Title: Zeaxanthin

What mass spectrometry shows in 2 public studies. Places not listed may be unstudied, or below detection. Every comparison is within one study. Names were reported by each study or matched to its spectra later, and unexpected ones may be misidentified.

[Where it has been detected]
- blood plasma (Mus musculus) [1 study]
- blood serum (Mus musculus) [1 study]

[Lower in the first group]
- serum of 6-week-old female CB-17 SCID mice | high-fat diet vs normal diet | 8.2-fold (n=5)